## Cherp Calcium homeostasis endoplasmic reticulum protein in Mus musculus (entries 1 to 165 of 330)

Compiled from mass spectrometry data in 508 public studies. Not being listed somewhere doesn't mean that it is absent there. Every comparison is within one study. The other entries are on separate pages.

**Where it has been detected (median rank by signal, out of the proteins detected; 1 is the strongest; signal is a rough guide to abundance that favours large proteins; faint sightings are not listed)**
- spermatocytes — no. 590 of 7000 (1 study)
- lymph node T cells — no. 610 of 7000 (1 study)
- immortalized macrophages — no. 540 of 4900 (1 study)
- colon epithelium (Mus musculus with Citrobacter rodentium) — no. 620 of 6300 (1 study)
- lung tumor-derived cells — no. 330 of 1800 (1 study)
- CGR8 cells — no. 650 of 6000 (1 study)
- E0771 cells — no. 660 of 6000 (1 study)
- activated splenocytes — no. 640 of 5000 (1 study)
- pluripotent stem cells — no. 760 of 7000 (1 study)
- B16-F10 cells — no. 780 of 7400 (1 study)
- neocortex — no. 680 of 5100 (1 study)
- posterior presomitic mesoderm — no. 840 of 7400 (1 study)
- ovary — no. 840 of 6900 (2 studies, 160 to 1500)
- anterior presomitic mesoderm — no. 900 of 7500 (1 study)
- somites — no. 920 of 7500 (1 study)
- BMA3.1A7 cells — no. 800 of 5500 (1 study)
- kidney medullary cells — no. 730 of 4200 (1 study)
- hepatoma cells — no. 1100 of 8600 (1 study)
- orthotopic ovarian tumor — no. 370 of 930 (1 study)
- Hoxb8 progenitor cells — no. 840 of 4800 (1 study)
- primary neurons — no. 1200 of 9200 (1 study)
- ML-1 cells — no. 1100 of 7000 (1 study)
- preCFU-E bone marrow progenitors — no. 850 of 4400 (1 study)
- mIMCD-3 cells — no. 910 of 5100 (2 studies, 880 to 930)
- preMegE bone marrow progenitors — no. 830 of 4200 (1 study)
- bone marrow pro/pre-B cells — no. 870 of 4200 (1 study)
- gastruloids — no. 960 of 5000 (1 study)
- blood progenitor cells — no. 1200 of 8300 (1 study)
- spleen B cells — no. 1000 of 5900 (2 studies, 960 to 1100)
- round spermatids — no. 1100 of 6100 (2 studies, 640 to 1500)
- B cells — no. 1100 of 6000 (3 studies, 720 to 1600)
- spermatogonia — no. 1100 of 5900 (2 studies, 880 to 1200)
- pancreatic epithelial cells — no. 1000 of 5400 (1 study)
- Th17 cells — no. 950 of 4600 (2 studies, 540 to 1400)
- spinal cord stem cell cultures — no. 990 of 4900 (1 study)
- CD4+ T cells — no. 1100 of 6100 (9 studies, middle half 1000 to 1400)
- blood basophils — no. 870 of 3700 (1 study)
- cytotoxic T cells — no. 1200 of 6600 (5 studies, 790 to 1400)
- lung adenocarcinoma cells — no. 1100 of 5500 (1 study)
- embryonic stem cells — no. 1000 of 4900 (26 studies, middle half 800 to 1300)
- spleen T cells — no. 860 of 3300 (1 study)
- Th2 cells — no. 1300 of 7200 (2 studies, 1100 to 1400)
- induced regulatory T cells — no. 920 of 3800 (1 study)
- bone marrow inflammatory monocytes — no. 1200 of 6700 (1 study)
- MIN6 cells — no. 1200 of 5600 (2 studies, 1100 to 1200)
- activated B cells — no. 1400 of 7800 (2 studies, 1000 to 1700)
- T cells — no. 1200 of 6100 (3 studies, 990 to 1200)
- J774A.1 cells — no. 1200 of 5900 (1 study)
- MutuDC cells — no. 1300 of 6400 (1 study)
- iKras PDAC cells — no. 1200 of 5100 (1 study)
- immortalized bone marrow-derived macrophages — no. 1100 of 4800 (4 studies, 780 to 1600)
- Ba/F3 cells — no. 1100 of 4900 (3 studies, 900 to 1200)
- embryo head — no. 1400 of 7400 (1 study)
- LLC cells — no. 1200 of 5500 (1 study)
- CD8+ T cells — no. 1300 of 6500 (15 studies, middle half 1100 to 1500)
- MEF cells — no. 1200 of 5100 (1 study)
- head — no. 1300 of 5800 (1 study)
- spinal cord neural stem cells — no. 1200 of 5400 (1 study)
- forebrain excitatory neurons — no. 1200 of 4700 (1 study)
- fibroblasts — no. 1400 of 6400 (2 studies, 1100 to 1600)
- primary myoblasts — no. 1200 of 5000 (2 studies, 900 to 1500)
- B16 cells — no. 1300 of 5600 (1 study)
- fetal liver HSPCs — no. 1000 of 3800 (1 study)
- cerebral microvessels — no. 820 of 2300 (1 study)
- T-cell blasts — no. 1100 of 4100 (1 study)
- marginal zone B cells — no. 1200 of 4900 (1 study)
- splenic marginal zone B cells — no. 1200 of 4900 (1 study)
- cortical neurons (Mus musculus with West Nile virus) — no. 1200 of 4800 (1 study)
- neural progenitor cells — no. 1200 of 4600 (2 studies, 1100 to 1300)
- blastocyst — no. 1200 of 4400 (3 studies, 1000 to 1200)
- pre-B cells — no. 990 of 3000 (2 studies, 890 to 1100)
- small cell lung cancer cells — no. 1400 of 5700 (1 study)
- activated CD4+ T cells — no. 1300 of 4600 (2 studies, 1200 to 1300)
- naive CD4+ T cells — no. 1100 of 3800 (3 studies, 930 to 1500)
- AML cells — no. 1400 of 5600 (1 study)
- CLU177 cells — no. 1200 of 4100 (1 study)
- bone marrow monocytes — no. 1200 of 4100 (1 study)
- pancreatic cancer cells — no. 1600 of 7100 (1 study)
- muscle satellite cells — no. 980 of 2700 (1 study)
- leukemia stem cells — no. 1500 of 6100 (2 studies, 1100 to 1900)
- muscle stem cells — no. 1500 of 5900 (2 studies, 1300 to 1600)
- BV-2 cells — no. 1500 of 6100 (4 studies, 760 to 2300)
- natural killer cells — no. 1300 of 4600 (1 study)
- forebrain — no. 1700 of 7600 (1 study)
- colon epithelial cells — no. 1300 of 4700 (5 studies, 1000 to 2000)
- LM3 cells — no. 1500 of 5800 (1 study)
- intestine — no. 1800 of 7600 (3 studies, 1700 to 2600)
- Y1 cells — no. 1200 of 3400 (1 study)
- microglia — no. 1600 of 6000 (9 studies, middle half 1200 to 1700)
- GT1-7 cells — no. 1300 of 4200 (1 study)
- cortical neurons — no. 1600 of 5800 (6 studies, 930 to 2400)
- macrophages — no. 1600 of 5500 (2 studies)
- RAW264.7 cells — no. 1500 of 5100 (4 studies, 1200 to 1800)
- Hoxb8-derived neutrophils — no. 1300 of 3900 (1 study)
- neural stem cells — no. 1400 of 4000 (3 studies, 1300 to 1400)
- naive CD8+ T cells — no. 1500 of 4700 (2 studies)
- glomeruli — no. 2100 of 9700 (1 study)
- embryonic cerebral cortex — no. 1700 of 6200 (2 studies, 1400 to 2000)
- lung fibroblasts — no. 1900 of 7100 (1 study)
- bone marrow-derived macrophages — no. 1700 of 6100 (9 studies, middle half 1400 to 2200)
- femur — no. 1800 of 6200 (1 study)
- thymus — no. 2000 of 7900 (2 studies, 1600 to 2400)
- embryonic fibroblasts — no. 1600 of 5300 (24 studies, middle half 1400 to 2100)
- Hoxb8-FL cells — no. 1200 of 2600 (1 study)
- hematopoietic progenitor cells — no. 1800 of 6600 (1 study)
- hepatocytes — no. 1900 of 6600 (3 studies, 1600 to 2200)
- IMG microglial cells — no. 2000 of 7700 (2 studies, 1800 to 2200)
- forearm bone — no. 1800 of 6400 (1 study)
- lineage-negative bone marrow cells — no. 1500 of 4000 (1 study)
- cancer-associated fibroblasts — no. 1700 of 5500 (1 study)
- liver endothelial cells — no. 1500 of 4100 (1 study)
- retinal progenitor cells — no. 1600 of 4700 (1 study)
- neural retina — no. 1900 of 6200 (2 studies, 1400 to 2300)
- mast cells — no. 2000 of 6600 (1 study)
- lung tumor — no. 1700 of 5000 (2 studies, 1300 to 2200)
- Pfa1 embryonic fibroblasts — no. 1100 of 1900 (1 study)
- skin fibroblasts — no. 1800 of 5400 (1 study)
- NIH-3T3 cells — no. 1700 of 4900 (7 studies, 1100 to 2100)
- morula — no. 1600 of 4300 (2 studies, 1400 to 1800)
- mini-oocytes — no. 1900 of 6000 (1 study)
- jejunum — no. 2200 of 7600 (2 studies, 2000 to 2300)
- pelvis — no. 1900 of 6100 (1 study)
- inhibitory forebrain neurons — no. 1500 of 3800 (1 study)
- Neuro-2a cells — no. 2100 of 6900 (3 studies, 1900 to 3200)
- MH22a cells — no. 2000 of 6300 (1 study)
- spinal cord macrophages — no. 2300 of 8400 (1 study)
- MII oocytes — no. 1800 of 5200 (2 studies, 1800 to 1900)
- late 1-cell embryo — no. 1800 of 5200 (2 studies)
- podocytes — no. 1900 of 5500 (2 studies, 1700 to 2000)
- peritoneal mast cells — no. 1700 of 4700 (1 study)
- testis — no. 1900 of 5900 (7 studies, 1200 to 3600)
- tenocytes — no. 2000 of 6200 (1 study)
- spleen — no. 2200 of 7500 (9 studies, middle half 1900 to 2400)
- mammary tumor cells — no. 1300 of 2700 (1 study)
- pancreatic cancer organoids — no. 1800 of 5100 (1 study)
- NCU10K cells — no. 1500 of 3600 (1 study)
- neuroblastoma tumor — no. 2400 of 8200 (2 studies, 2200 to 2600)
- intestinal organoids — no. 1800 of 4600 (3 studies, 1500 to 1800)
- tail tendon — no. 1300 of 2300 (1 study)
- Pfa1 cells — no. 1700 of 4100 (1 study)
- intestinal crypts — no. 1600 of 3800 (2 studies, 1200 to 2100)
- reprogrammed hepatocytes — no. 1700 of 3800 (1 study)
- embryo — no. 2000 of 5400 (2 studies, 1500 to 2500)
- N9 microglia — no. 2100 of 6300 (1 study)
- liver sinusoidal endothelial cells — no. 2200 of 6500 (1 study)
- peritoneal exudate cells — no. 1900 of 4700 (1 study)
- lens — no. 1500 of 3200 (1 study)
- colon — no. 2400 of 7500 (5 studies, 2200 to 3300)
- calvaria — no. 1900 of 4600 (1 study)
- osteoclasts — no. 1600 of 3400 (1 study)
- cultured microglia — no. 2300 of 7000 (1 study)
- alveolar type 2 cells — no. 1700 of 3700 (1 study)
- Hoxb8-derived macrophages — no. 1900 of 4300 (1 study)
- activated T cells — no. 1400 of 2300 (1 study)
- colon (Mus musculus with Citrobacter rodentium) — no. 2000 of 4700 (1 study)
- bone marrow neutrophils — no. 1900 of 4100 (2 studies, 1700 to 2000)
- preosteoclasts — no. 2200 of 5600 (1 study)
- astrocytes — no. 2400 of 6800 (2 studies, 1500 to 3300)
- cortical thymic epithelial cells — no. 1600 of 2900 (1 study)
- Hepa 1-6 cells — no. 2300 of 6100 (2 studies)
- late 2-cell embryo — no. 2100 of 5200 (2 studies, 2000 to 2300)
- bone marrow — no. 2300 of 6200 (3 studies, 1500 to 2400)
- Paneth cells (Mus musculus with Salmonella enterica) — no. 2000 of 4600 (1 study)
- diaphragm — no. 2400 of 6100 (1 study)
- bEnd.3 cells — no. 2200 of 5300 (2 studies, 1600 to 2800)